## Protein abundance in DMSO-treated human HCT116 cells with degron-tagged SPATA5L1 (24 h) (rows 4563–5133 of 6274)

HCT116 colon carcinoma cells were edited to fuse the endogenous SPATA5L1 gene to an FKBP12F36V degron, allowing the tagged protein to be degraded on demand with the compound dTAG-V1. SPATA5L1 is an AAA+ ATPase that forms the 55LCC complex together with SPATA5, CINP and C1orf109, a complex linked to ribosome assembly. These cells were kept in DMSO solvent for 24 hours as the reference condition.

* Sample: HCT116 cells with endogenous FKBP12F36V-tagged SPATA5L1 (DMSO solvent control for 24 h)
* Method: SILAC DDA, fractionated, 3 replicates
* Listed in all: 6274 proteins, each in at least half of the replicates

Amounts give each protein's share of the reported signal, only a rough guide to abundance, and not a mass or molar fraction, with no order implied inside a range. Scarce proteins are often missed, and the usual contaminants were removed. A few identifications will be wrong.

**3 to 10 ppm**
* AACS, Acetoacetyl-CoA synthetase
* AAGAB, Alpha- and gamma-adaptin-binding protein p34
* AAMDC, Mth938 domain-containing protein
* ABCC2, ATP-binding cassette sub-family C member 2
* ABRACL, Costars family protein ABRACL
* ACAD10, Acyl-CoA dehydrogenase family member 10
* ACP2, Lysosomal acid phosphatase
* ADNP2, Activity-dependent neuroprotector homeobox protein 2
* AFF4, AF4/FMR2 family member 4
* AGPAT1, 1-acyl-sn-glycerol-3-phosphate acyltransferase alpha
* AHCYL2, Adenosylhomocysteinase 3
* AKAP11, A-kinase anchor protein 11
* ALAD, Delta-aminolevulinic acid dehydratase
* ALKBH1, Nucleic acid dioxygenase ALKBH1
* ALKBH2, DNA oxidative demethylase ALKBH2
* ALKBH4, Alpha-ketoglutarate-dependent dioxygenase alkB homolog 4
* ALMS1, Centrosome-associated protein ALMS1
* AMBRA1, Activating molecule in BECN1-regulated autophagy protein 1
* AMD1, S-adenosylmethionine decarboxylase proenzyme
* AMFR, E3 ubiquitin-protein ligase AMFR
* ANAPC16, Anaphase-promoting complex subunit 16
* ANKRD13A, Ankyrin repeat domain-containing protein 13A
* ANKRD39, Ankyrin repeat domain-containing protein 39
* ANKRD54, Ankyrin repeat domain-containing protein 54
* ANO6, Anoctamin-6
* AP3M2, AP-3 complex subunit mu-2
* ARFGEF1, Brefeldin A-inhibited guanine nucleotide-exchange protein 1
* ARG1, Arginase-1
* ARHGAP26, Rho GTPase-activating protein 26
* ARHGAP27, Rho GTPase-activating protein 27
* ARHGAP8, Rho GTPase-activating protein 8
* ARID1B, AT-rich interactive domain-containing protein 1B
* ARL15, ADP-ribosylation factor-like protein 15
* ARMH3, Armadillo-like helical domain-containing protein 3
* ARRB2, Beta-arrestin-2
* ASDURF, ASNSD1 upstream open reading frame protein
* ATF3, Cyclic AMP-dependent transcription factor ATF-3
* ATF7, Cyclic AMP-dependent transcription factor ATF-7
* ATP1A3, Sodium/potassium-transporting ATPase subunit alpha-3
* ATPAF1, ATP synthase mitochondrial F1 complex assembly factor 1
* ATXN7L3B, Ataxin-7-like protein 3B
* AVL9, Late secretory pathway protein AVL9 homolog
* B3GAT3, Galactosylgalactosylxylosylprotein 3-beta-glucuronosyltransferase 3
* B4GALT5, Beta-1,4-galactosyltransferase 5
* BACC1, BPTF-associated chromatin complex component 1
* BAG1, BAG family molecular chaperone regulator 1
* BCAP29, B-cell receptor-associated protein 29
* BCAS3, BCAS3 microtubule associated cell migration factor
* BCL2L12, Bcl-2-like protein 12
* BCS1L, Mitochondrial chaperone BCS1
* BLM, RecQ-like DNA helicase BLM
* BLOC1S1, Biogenesis of lysosome-related organelles complex 1 subunit 1
* BSDC1, BSD domain-containing protein 1
* C14orf119, Uncharacterized protein C14orf119
* C15orf40, UPF0235 protein C15orf40
* C1orf174, UPF0688 protein C1orf174
* C1orf198, Uncharacterized protein C1orf198
* C6orf120, UPF0669 protein C6orf120
* C9orf40, Uncharacterized protein C9orf40
* CAMK4, Calcium/calmodulin-dependent protein kinase type IV
* CAMLG, Guided entry of tail-anchored proteins factor CAMLG
* CAPN7, Calpain-7
* CASP2, Caspase-2
* CBX2, Chromobox protein homolog 2
* CCDC88C, Protein Daple
* CCNA2, Cyclin-A2
* CCNL1, Cyclin-L1
* CCNY, Cyclin-Y
* CD47, Leukocyte surface antigen CD47
* CD58, Lymphocyte function-associated antigen 3
* CD63, CD63 antigen
* CD99, CD99 antigen
* CDC23, Cell division cycle protein 23 homolog
* CDC26, Anaphase-promoting complex subunit CDC26
* CDCA2, Cell division cycle-associated protein 2
* CDCA7L, Cell division cycle-associated 7-like protein
* CDK6, Cyclin-dependent kinase 6
* CDKAL1, Threonylcarbamoyladenosine tRNA methylthiotransferase
* CDR2L, Cerebellar degeneration-related protein 2-like
* CENPC, Centromere protein C
* CEP43, Centrosomal protein 43
* CFAP36, Cilia- and flagella-associated protein 36
* CHCHD5, Coiled-coil-helix-coiled-coil-helix domain-containing protein 5
* CHDH, Choline dehydrogenase, mitochondrial
* CHMP1B, Charged multivesicular body protein 1b
* CHPF, Chondroitin sulfate synthase 2
* CHURC1-FNTB, Protein farnesyltransferase subunit beta
* CIAO2A, Cytosolic iron-sulfur assembly component 2A
* CIB1, Calcium and integrin-binding protein 1
* CISD3, CDGSH iron-sulfur domain-containing protein 3, mitochondrial
* CIZ1, Cip1-interacting zinc finger protein
* CLASRP, CLK4-associating serine/arginine rich protein
* CLK3, Dual specificity protein kinase CLK3
* CLP1, Polyribonucleotide 5'-hydroxyl-kinase Clp1
* CNNM2, Metal transporter CNNM2
* CNOT4, CCR4-NOT transcription complex subunit 4
* CNOT8, CCR4-NOT transcription complex subunit 8
* COG8, Conserved oligomeric Golgi complex subunit 8
* COL1A1, Collagen alpha-1(I) chain
* COL6A2, Collagen alpha-2(VI) chain
* COMMD5, COMM domain-containing protein 5
* CPNE2, Copine-2
* CPNE7, Copine-7
* CPPED1, Serine/threonine-protein phosphatase CPPED1
* CPVL, Probable serine carboxypeptidase CPVL
* CRTC2, CREB-regulated transcription coactivator 2
* CRYM, Ketimine reductase mu-crystallin
* CSPP1, Centrosome and spindle pole-associated protein 1
* CTDSPL2, CTD small phosphatase-like protein 2
* CTSL, Procathepsin L
* CUEDC2, CUE domain-containing protein 2
* CXorf38, Uncharacterized protein CXorf38
* CXXC1, CXXC-type zinc finger protein 1
* CYBRD1, Plasma membrane ascorbate-dependent reductase CYBRD1
* D2HGDH, D-2-hydroxyglutarate dehydrogenase, mitochondrial
* DAB2, Disabled homolog 2
* DAB2IP, Disabled homolog 2-interacting protein
* DAPK3, Death-associated protein kinase 3
* DCAF8, DDB1- and CUL4-associated factor 8
* DCTN5, Dynactin subunit 5
* DCUN1D3, DCN1-like protein 3
* DDHD1, Phospholipase DDHD1
* DDX12P/DDX11L8/DDX11, Putative ATP-dependent DNA helicase DDX12
* DDX19B, ATP-dependent RNA helicase DDX19B
* DENND4C, DENN domain-containing protein 4C
* DHRS11, Dehydrogenase/reductase SDR family member 11
* DHX32, Putative pre-mRNA-splicing factor ATP-dependent RNA helicase DHX32
* DHX34, Probable ATP-dependent RNA helicase DHX34
* DIPK2A, Divergent protein kinase domain 2A
* DLG3, Disks large homolog 3
* DMAC2, Distal membrane-arm assembly complex protein 2
* DNAJC16, DnaJ homolog subfamily C member 16
* DNLZ, DNL-type zinc finger protein
* DOCK1, Dedicator of cytokinesis protein 1
* DOCK9, Dedicator of cytokinesis protein 9
* DPH6, Diphthine--ammonia ligase
* DSC2, Desmocollin-2
* DTNB, Dystrobrevin beta
* DVL1/DVL1P1, Segment polarity protein dishevelled homolog DVL-1
* EDRF1, Erythroid differentiation-related factor 1
* EEF1AKMT4/EEF1AKMT4-ECE2, EEF1A lysine methyltransferase 4
* EGFL7, Epidermal growth factor-like protein 7
* ELF1, ETS-related transcription factor Elf-1
* ELF3, ETS-related transcription factor Elf-3
* ELL3, RNA polymerase II elongation factor ELL3
* EMC3, ER membrane protein complex subunit 3
* EML3, Echinoderm microtubule-associated protein-like 3
* EPDR1, Mammalian ependymin-related protein 1
* EPHA1, Ephrin type-A receptor 1
* EPHB4, Ephrin type-B receptor 4
* EPM2AIP1, EPM2A-interacting protein 1
* ERICH1, Glutamate-rich protein 1
* EYA3, Protein phosphatase EYA3
* F13A1, Coagulation factor XIII A chain
* F3, Tissue factor
* FAM133B/FAM133A, Protein FAM133B
* FAM53C, Protein FAM53C
* FAM76B, Protein FAM76B
* FAM83B, Protein FAM83B
* FAM83D, Protein FAM83D
* FAM8A1, Protein FAM8A1
* FARP1, FERM, ARHGEF and pleckstrin domain-containing protein 1
* FBXL12, F-box/LRR-repeat protein 12
* FBXO30, F-box only protein 30
* FBXO38, F-box only protein 38
* FBXO6, F-box only protein 6
* FBXO7, F-box only protein 7
* FCHO2, F-BAR domain only protein 2
* FDX2, Ferredoxin-2, mitochondrial
* FER, Tyrosine-protein kinase Fer
* FGFR1OP2, FGFR1 oncogene partner 2
* FHL3, Four and a half LIM domains protein 3
* FKBP7, Peptidyl-prolyl cis-trans isomerase FKBP7
* FKBPL, FK506-binding protein-like
* FNBP1, Formin-binding protein 1
* FNBP1L, Formin-binding protein 1-like
* FOSL2, Fos-related antigen 2
* FRA10AC1, Protein FRA10AC1
* FUT11, GDP-fucose protein O-fucosyltransferase 4
* GDPGP1, GDP-D-glucose phosphorylase 1
* GFPT2, Glutamine--fructose-6-phosphate aminotransferase [isomerizing] 2
* GGA2, ADP-ribosylation factor-binding protein GGA2
* GHDC, GH3 domain-containing protein
* GIT2, ARF GTPase-activating protein GIT2
* GOLGA1, Golgin subfamily A member 1
* GON4L, GON-4-like protein
* GPC4, Glypican-4
* GPRIN1, G protein-regulated inducer of neurite outgrowth 1
* GSKIP, GSK3B-interacting protein
* GSTCD, Glutathione S-transferase C-terminal domain-containing protein
* GTF2A2/ANKRD11, Transcription initiation factor IIA subunit 2
* GTF2H1, General transcription factor IIH subunit 1
* GTF2H3, General transcription factor IIH subunit 3
* GZF1, GDNF-inducible zinc finger protein 1
* HABP4, Intracellular hyaluronan-binding protein 4
* HAUS4, HAUS augmin-like complex subunit 4
* HAUS5, HAUS augmin-like complex subunit 5
* HIGD1A/HIGD1C, HIG1 domain family member 1A, mitochondrial
* HJURP, Holliday junction recognition protein
* HMGN3, High mobility group nucleosome-binding domain-containing protein 3
* HPSE, Heparanase
* HSD17B7, 3-keto-steroid reductase/17-beta-hydroxysteroid dehydrogenase 7
* HTT, Huntingtin
* HYCC1, Hyccin
* IFIT5, Interferon-induced protein with tetratricopeptide repeats 5
* IFRD2, Interferon-related developmental regulator 2
* IFT25, Intraflagellar transport protein 25 homolog
* IFT74, Intraflagellar transport protein 74 homolog
* IFT88, Intraflagellar transport protein 88 homolog
* IGFBP2, Insulin-like growth factor-binding protein 2
* INCENP, Inner centromere protein
* INO80C, INO80 complex subunit C
* INTS10, Integrator complex subunit 10
* INTS2, Integrator complex subunit 2
* INTS8, Integrator complex subunit 8
* IQSEC1, IQ motif and SEC7 domain-containing protein 1
* IRAK4, Interleukin-1 receptor-associated kinase 4
* ITGB5, Integrin beta-5
* ITM2C, Integral membrane protein 2C
* JPH1, Junctophilin-1
* KANSL1, KAT8 regulatory NSL complex subunit 1
* KAZN, Kazrin
* KCTD12, BTB/POZ domain-containing protein KCTD12
* KDF1, Keratinocyte differentiation factor 1
* KDSR, 3-ketodihydrosphingosine reductase
* KHDRBS3, KH domain-containing, RNA-binding, signal transduction-associated protein 3
* KIDINS220, Kinase D-interacting substrate of 220 kDa
* KIF1B, Kinesin-like protein KIF1B
* KLC4, Kinesin light chain 4
* LAMA3, Laminin subunit alpha-3
* LAMTOR4, Ragulator complex protein LAMTOR4
* LARP1B, La-related protein 1B
* LENG9, Leukocyte receptor cluster member 9
* LIN54, Protein lin-54 homolog
* LMCD1, LIM and cysteine-rich domains protein 1
* LMF2, Lipase maturation factor 2
* LNPEP, Leucyl-cystinyl aminopeptidase
* LONP2, Lon protease homolog 2, peroxisomal
* LPCAT3, Lysophospholipid acyltransferase 5
* LPGAT1, Acyl-CoA:lysophosphatidylglycerol acyltransferase 1
* LRRC41, Leucine-rich repeat-containing protein 41
* LRRC58, Leucine-rich repeat-containing protein 58
* LRRC8A, Volume-regulated anion channel subunit LRRC8A
* LYRM4, LYR motif-containing protein 4
* MACROD1, ADP-ribose glycohydrolase MACROD1
* MAN1A1, Mannosyl-oligosaccharide 1,2-alpha-mannosidase IA
* MANBAL, Protein MANBAL
* MAP1A, Microtubule-associated protein 1A
* MAP3K7, Mitogen-activated protein kinase kinase kinase 7
* MAP4K2, Mitogen-activated protein kinase kinase kinase kinase 2
* MAP7D3, MAP7 domain-containing protein 3
* MARK3, MAP/microtubule affinity-regulating kinase 3
* MCRS1, Microspherule protein 1
* MECR, Enoyl-[acyl-carrier-protein] reductase, mitochondrial
* MED13L, Mediator of RNA polymerase II transcription subunit 13-like
* MED18, Mediator of RNA polymerase II transcription subunit 18
* MED31, Mediator of RNA polymerase II transcription subunit 31
* MED9, Mediator of RNA polymerase II transcription subunit 9
* MEF2D, Myocyte-specific enhancer factor 2D
* METTL26, Methyltransferase-like 26
* MIB1, E3 ubiquitin-protein ligase MIB1
* MID1IP1, Mid1-interacting protein 1
* MINDY3, Ubiquitin carboxyl-terminal hydrolase MINDY-3
* MINK1, Misshapen-like kinase 1
* MIOS, GATOR2 complex protein MIOS
* MIS18A, Protein Mis18-alpha
* MKKS, Alternative protein MKKS
* MLXIPL, Carbohydrate-responsive element-binding protein
* MMACHC, Cyanocobalamin reductase / alkylcobalamin dealkylase
* MMGT1, ER membrane protein complex subunit 5
* MMUT, Methylmalonyl-CoA mutase, mitochondrial
* MON1B, Vacuolar fusion protein MON1 homolog B
* MRPL22, Large ribosomal subunit protein uL22m
* MSLN, Mesothelin
* MSRA, Mitochondrial peptide methionine sulfoxide reductase
* MST1R, Macrophage-stimulating protein receptor
* MTA3, Metastasis-associated protein MTA3
* MTCL2, Microtubule cross-linking factor 2
* MTFP1, Mitochondrial fission process protein 1
* MTFR1, Mitochondrial fission regulator 1
* MTIF3, Translation initiation factor IF-3, mitochondrial
* MTMR1, Phosphatidylinositol-3-phosphate phosphatase MTMR1
* MTRES1, Mitochondrial transcription rescue factor 1
* MTUS1, Microtubule-associated tumor suppressor 1
* MYD88, Myeloid differentiation primary response protein MyD88
* MYL9, Myosin regulatory light polypeptide 9
* MYO5B, Unconventional myosin-Vb
* MZT2A, Mitotic-spindle organizing protein 2A
* NAA16, N-alpha-acetyltransferase 16, NatA auxiliary subunit
* NAGA, Alpha-N-acetylgalactosaminidase
* NARF, Nuclear prelamin A recognition factor
* NARS
* NAV1, Neuron navigator 1
* NCAPD3, Condensin-2 complex subunit D3
* NCBP2AS2, Protein NCBP2AS2
* NCK2, Cytoplasmic protein NCK2
* NCKIPSD, NCK-interacting protein with SH3 domain
* NCOA3, Nuclear receptor coactivator 3
* NDUFA11, NADH dehydrogenase [ubiquinone] 1 alpha subcomplex subunit 11
* NEBL, Nebulette
* NEK7, Serine/threonine-protein kinase Nek7
* NEPRO, Nucleolus and neural progenitor protein
* NIPA1, Magnesium transporter NIPA1
* NISCH, Nischarin
* NKIRAS1, NF-kappa-B inhibitor-interacting Ras-like protein 1
* NOPCHAP1, NOP protein chaperone 1
* NOTCH1, Neurogenic locus notch homolog protein 1
* NOTCH3, Neurogenic locus notch homolog protein 3
* NPW, Neuropeptide W
* NR2C1, Nuclear receptor subfamily 2 group C member 1
* NR2F2/NR2F1, COUP transcription factor 2
* NR2F6, Nuclear receptor subfamily 2 group F member 6
* NRAS, GTPase NRas
* NRBF2, Nuclear receptor-binding factor 2
* NRDE2, Nuclear exosome regulator NRDE2
* NTHL1, Endonuclease III-like protein 1
* NUMBL, Numb-like protein
* OCC1, Overexpressed in colon carcinoma 1 protein
* ORC1, Origin recognition complex subunit 1
* ORC5, Origin recognition complex subunit 5
* OSBPL10, Oxysterol-binding protein-related protein 10
* OSGEP, tRNA N6-adenosine threonylcarbamoyltransferase
* OTULIN, Ubiquitin thioesterase otulin
* OXLD1, Oxidoreductase-like domain-containing protein 1
* PANX1, Pannexin-1
* PARD3, Partitioning defective 3 homolog
* PARD6B, Partitioning defective 6 homolog beta
* PARP2, Poly [ADP-ribose] polymerase 2
* PATL1, Protein PAT1 homolog 1
* PATZ1, POZ-, AT hook-, and zinc finger-containing protein 1
* PCLAF, PCNA-associated factor
* PDE6D, Retinal rod rhodopsin-sensitive cGMP 3',5'-cyclic phosphodiesterase subunit delta
* PDK2, [Pyruvate dehydrogenase (acetyl-transferring)] kinase isozyme 2, mitochondrial
* PDLIM3, PDZ and LIM domain protein 3
* PDRG1, p53 and DNA damage-regulated protein 1
* PDS5B, Sister chromatid cohesion protein PDS5 homolog B
* PDSS2, All trans-polyprenyl-diphosphate synthase PDSS2
* PEX3, Peroxisomal biogenesis factor 3
* PFKFB3, 6-phosphofructo-2-kinase/fructose-2,6-bisphosphatase 3
* PGGT1B, Geranylgeranyl transferase type-1 subunit beta
* PHKG2, Phosphorylase b kinase gamma catalytic chain, liver/testis isoform
* PIBF1, Progesterone-induced-blocking factor 1
* PIGK, GPI-anchor transamidase
* PIGT, GPI-anchor transamidase component PIGT
* PIP4P1, Type 1 phosphatidylinositol 4,5-bisphosphate 4-phosphatase
* PLA2G4A, Cytosolic phospholipase A2
* PLCD1, 1-phosphatidylinositol 4,5-bisphosphate phosphodiesterase delta-1
* PLCH1, 1-phosphatidylinositol 4,5-bisphosphate phosphodiesterase eta-1
* PLEKHA1, Pleckstrin homology domain-containing family A member 1
* PLEKHF1, Pleckstrin homology domain-containing family F member 1
* PLEKHG3, Pleckstrin homology domain-containing family G member 3
* PLEKHO2, Pleckstrin homology domain-containing family O member 2
* PLK1, Serine/threonine-protein kinase PLK1
* PLPP2, Phospholipid phosphatase 2
* PLXNA1, Plexin-A1
* PMF1, Polyamine-modulated factor 1
* PNISR, Arginine/serine-rich protein PNISR
* POC5, Centrosomal protein POC5
* POLD3, DNA polymerase delta subunit 3
* POLG2, DNA polymerase subunit gamma-2
* POLR1F, DNA-directed RNA polymerase I subunit RPA43
* POLR3B, DNA-directed RNA polymerase III subunit RPC2
* POLR3G, DNA-directed RNA polymerase III subunit RPC7
* PPCDC, Phosphopantothenoylcysteine decarboxylase
* PPFIA3, Liprin-alpha-3
* PPIP5K2, Inositol hexakisphosphate and diphosphoinositol-pentakisphosphate kinase 2
* PPM1D, Protein phosphatase 1D
* PPOX, Protoporphyrinogen oxidase
* PPP2R5A, Serine/threonine-protein phosphatase 2A 56 kDa regulatory subunit alpha isoform
* PPP2R5C, Serine/threonine-protein phosphatase 2A 56 kDa regulatory subunit gamma isoform
* PPP3CB, Serine/threonine-protein phosphatase 2B catalytic subunit beta isoform
* PRAF2, PRA1 family protein 2
* PRKAB1, 5'-AMP-activated protein kinase subunit beta-1
* PRKAG1, 5'-AMP-activated protein kinase subunit gamma-1
* PRKAR2B, cAMP-dependent protein kinase type II-beta regulatory subunit
* PRPF18, Pre-mRNA-splicing factor 18
* PSMB9, Proteasome subunit beta type-9
* PSMC3IP, Homologous-pairing protein 2 homolog
* PTDSS1, Phosphatidylserine synthase 1
* PTPRA, Receptor-type tyrosine-protein phosphatase alpha
* PTPRG, Receptor-type tyrosine-protein phosphatase gamma
* PUS7L, Pseudouridylate synthase PUS7L
* QKI, KH domain-containing RNA-binding protein QKI
* R3HDM1, R3H domain-containing protein 1
* RAB3IL1, Guanine nucleotide exchange factor for Rab-3A
* RALGAPA1, Ral GTPase-activating protein subunit alpha-1
* RANBP10, Ran-binding protein 10
* RAP2C, Ras-related protein Rap-2c
* RASA1, Ras GTPase-activating protein 1
* RBIS, Ribosomal biogenesis factor
* RBMX2, RNA-binding motif protein, X-linked 2
* RBMXL1, RNA binding motif protein, X-linked-like-1
* RDH10, Retinol dehydrogenase 10
* RELCH, RAB11-binding protein RELCH
* REPIN1, DNA-binding protein REPIN1
* RGN, Regucalcin
* RHBDD2, Rhomboid domain-containing protein 2
* RHOB, Rho-related GTP-binding protein RhoB
* RHOBTB3, Rho-related BTB domain-containing protein 3
* RHOT1, Mitochondrial Rho GTPase 1
* RICTOR, Rapamycin-insensitive companion of mTOR
* RINL, Ras and Rab interactor-like protein
* RIPK2, Receptor-interacting serine/threonine-protein kinase 2
* RMC1, Regulator of MON1-CCZ1 complex
* RNF10, E3 ubiquitin-protein ligase RNF10
* RNF25, E3 ubiquitin-protein ligase RNF25
* RPP14, Ribonuclease P protein subunit p14
* RPUSD4, Pseudouridylate synthase RPUSD4, mitochondrial
* RRN3/RRN3P2, RNA polymerase I-specific transcription initiation factor RRN3
* RSAD1, Radical S-adenosyl methionine domain-containing protein 1, mitochondrial
* RSBN1, Lysine-specific demethylase 9
* RSBN1L, Lysine-specific demethylase RSBN1L
* RUNX1, Runt-related transcription factor 1
* RWDD4, RWD domain-containing protein 4
* SAC3D1, SAC3 domain-containing protein 1
* SAFB2, Scaffold attachment factor B2
* SAMD4B, Protein Smaug homolog 2
* SAP30, Histone deacetylase complex subunit SAP30
* SCAI, Protein SCAI
* SCFD2, Sec1 family domain-containing protein 2
* SCRN2, Secernin-2
* SDHC, Succinate dehydrogenase cytochrome b560 subunit, mitochondrial
* SELENOO, Protein adenylyltransferase SelO, mitochondrial
* SELENOT, Thioredoxin reductase-like selenoprotein T
* SENP8, Sentrin-specific protease 8
* SEPTIN5, Septin-5
* SEPTIN6, Septin-6
* SETD2, Histone-lysine N-methyltransferase SETD2
* SETDB1, Histone-lysine N-methyltransferase SETDB1
* SH2D3A, SH2 domain-containing protein 3A
* SH3BP4, SH3 domain-binding protein 4
* SHANK2, SH3 and multiple ankyrin repeat domains protein 2
* SHCBP1, SHC SH2 domain-binding protein 1
* SIAE, Sialate O-acetylesterase
* SIGMAR1, Sigma non-opioid intracellular receptor 1
* SIN3B, Paired amphipathic helix protein Sin3b
* SIPA1L1, Signal-induced proliferation-associated 1-like protein 1
* SIRT5, NAD-dependent protein deacylase sirtuin-5, mitochondrial
* SIX4, Homeobox protein SIX4
* SKA1, SKA complex subunit 1
* SLC12A4, Solute carrier family 12 member 4
* SLC1A4, Neutral amino acid transporter A
* SLC20A1, Sodium-dependent phosphate transporter 1
* SLC25A32, Solute carrier family 25 member 32
* SLC27A1, Long-chain fatty acid transport protein 1
* SLC30A7, Zinc transporter 7
* SLC30A9, Proton-coupled zinc antiporter SLC30A9, mitochondrial
* SLC35A2, UDP-galactose translocator
* SLC35F6, Solute carrier family 35 member F6
* SLC39A10, Zinc transporter ZIP10
* SLC39A6, Zinc transporter ZIP6
* SLC5A6, Sodium-dependent multivitamin transporter
* SMAP2, Stromal membrane-associated protein 2
* SMARCD1, SWI/SNF-related matrix-associated actin-dependent regulator of chromatin subfamily D member 1
* SMIM12, Small integral membrane protein 12
* SMURF2, E3 ubiquitin-protein ligase SMURF2
* SNAPC4, snRNA-activating protein complex subunit 4
* SNF8, Vacuolar-sorting protein SNF8
* SNUPN, Snurportin-1
* SNX17, Sorting nexin-17
* SNX30, Sorting nexin-30
* SPAST, Spastin
* SPDL1, Protein Spindly
* SPINDOC, Spindlin interactor and repressor of chromatin-binding protein
* SPTBN2, Spectrin beta chain, non-erythrocytic 2
* SPTY2D1, Protein SPT2 homolog
* SRR, Serine racemase
* SSR3, Translocon-associated protein subunit gamma
* STAG1, Cohesin subunit SA-1
* STARD7, StAR-related lipid transfer protein 7, mitochondrial
* STBD1, Starch-binding domain-containing protein 1
* STING1, Stimulator of interferon genes protein
* STK11IP, Serine/threonine-protein kinase 11-interacting protein
* STK25, Serine/threonine-protein kinase 25
* STK38L, Serine/threonine-protein kinase 38-like
* STXBP4, Syntaxin-binding protein 4
* SUDS3, Sin3 histone deacetylase corepressor complex component SDS3
* TADA3, Transcriptional adapter 3
* TAF1C, TATA box-binding protein-associated factor RNA polymerase I subunit C
* TAF6L, TAF6-like RNA polymerase II p300/CBP-associated factor-associated factor 65 kDa subunit 6L
* TAF7, Transcription initiation factor TFIID subunit 7
* TAF8, Transcription initiation factor TFIID subunit 8
* TAOK2, Serine/threonine-protein kinase TAO2
* TARBP2, RISC-loading complex subunit TARBP2
* TARS2, Threonine--tRNA ligase, mitochondrial
* TAX1BP1, Tax1-binding protein 1
* TBCEL, Tubulin-specific chaperone cofactor E-like protein
* TCF3, Transcription factor E2-alpha
* TCP11L1, T-complex protein 11-like protein 1
* TDRKH, Tudor and KH domain-containing protein
* TEAD3, Transcriptional enhancer factor TEF-5
* THADA, tRNA (32-2'-O)-methyltransferase regulator THADA
* THAP11, THAP domain-containing protein 11
* THEM6, Protein THEM6
* THG1L, Probable tRNA(His) guanylyltransferase
* TIMM17A, Mitochondrial import inner membrane translocase subunit Tim17-A
* TIMM29, Mitochondrial import inner membrane translocase subunit Tim29
* TIPIN, TIMELESS-interacting protein
* TMEM126B, Complex I assembly factor TMEM126B, mitochondrial
* TMEM230, Transmembrane protein 230
* TMEM245, Transmembrane protein 245
* TMEM30A, Cell cycle control protein 50A
* TMEM38A, Trimeric intracellular cation channel type A
* TMEM9, Proton-transporting V-type ATPase complex assembly regulator TMEM9
* TMUB2, Transmembrane and ubiquitin-like domain-containing protein 2
* TNFRSF10B, Tumor necrosis factor receptor superfamily member 10B
* TNRC6C, Trinucleotide repeat-containing gene 6C protein
* TOR1A, Torsin-1A
* TP53BP2, Apoptosis-stimulating of p53 protein 2
* TRAPPC12, Trafficking protein particle complex subunit 12
* TRMT61B, tRNA (adenine(58)-N(1))-methyltransferase, mitochondrial
* TRMU, Mitochondrial tRNA-specific 2-thiouridylase 1
* TRUB2, Pseudouridylate synthase TRUB2, mitochondrial
* TSC22D4, TSC22 domain family protein 4
* TSR2, Pre-rRNA-processing protein TSR2 homolog
* TTLL5, Tubulin polyglutamylase TTLL5
* TUBGCP4, Gamma-tubulin complex component 4
* TXNDC9, Thioredoxin domain-containing protein 9
* TXNRD2, Thioredoxin reductase 2, mitochondrial
* UBAC2, Ubiquitin-associated domain-containing protein 2
* UBE2E1, Ubiquitin-conjugating enzyme E2 E1
* UBIAD1, UbiA prenyltransferase domain-containing protein 1
* UCKL1, Uridine-cytidine kinase-like 1
* UEVLD, Ubiquitin-conjugating enzyme E2 variant 3
* UFSP2, Ufm1-specific protease 2
* USF1, Upstream stimulatory factor 1
* USP13, Ubiquitin carboxyl-terminal hydrolase 13
* USP25, Ubiquitin carboxyl-terminal hydrolase 25
* USP3, Ubiquitin carboxyl-terminal hydrolase 3
* USP47, Ubiquitin carboxyl-terminal hydrolase 47
* VAMP2, Vesicle-associated membrane protein 2
* VANGL1, Vang-like protein 1
* VEZF1, Vascular endothelial zinc finger 1
* VHL, von Hippel-Lindau disease tumor suppressor
* VKORC1L1, vitamin-K-epoxide reductase (warfarin-sensitive)
* VNN2, Pantetheine hydrolase VNN2
* VPS11, Vacuolar protein sorting-associated protein 11 homolog
* VPS13D, Intermembrane lipid transfer protein VPS13D
* VPS26C, Vacuolar protein sorting-associated protein 26C
* VPS37A, Vacuolar protein sorting-associated protein 37A
* WASHC3, WASH complex subunit 3
* WDR4, tRNA (guanine-N(7)-)-methyltransferase non-catalytic subunit WDR4
* WDR73, Integrator complex assembly factor WDR73
* WDR83, WD repeat domain-containing protein 83
* WDR91, WD repeat-containing protein 91
* WIPF2, WAS/WASL-interacting protein family member 2
* WWTR1, WW domain-containing transcription regulator protein 1
* XPA, DNA repair protein complementing XP-A cells
* XYLB, Xylulose kinase
* YDJC, Carbohydrate deacetylase
* YEATS2, YEATS domain-containing protein 2
* YEATS4, YEATS domain-containing protein 4
* YIPF6, Protein YIPF6
* ZBTB20, Zinc finger and BTB domain-containing protein 20
* ZBTB8OS, Protein archease
* ZC3H7A, Zinc finger CCCH domain-containing protein 7A
* ZC3H7B, Zinc finger CCCH domain-containing protein 7B
* ZDHHC13, Palmitoyltransferase ZDHHC13
* ZFAND2B, AN1-type zinc finger protein 2B
* ZFAND6, AN1-type zinc finger protein 6
* ZMIZ2, Zinc finger MIZ domain-containing protein 2
* ZNF143, Zinc finger protein 143
* ZNF217, Zinc finger protein 217
* ZNF451, E3 SUMO-protein ligase ZNF451
* ZNF579, Zinc finger protein 579
* ZNF592, Zinc finger protein 592
* ZNF609, Zinc finger protein 609
* ZNF644, Zinc finger protein 644
* ZNF692, Zinc finger protein 692
* ZNFX1, NFX1-type zinc finger-containing protein 1
* ZNHIT6, Box C/D snoRNA protein 1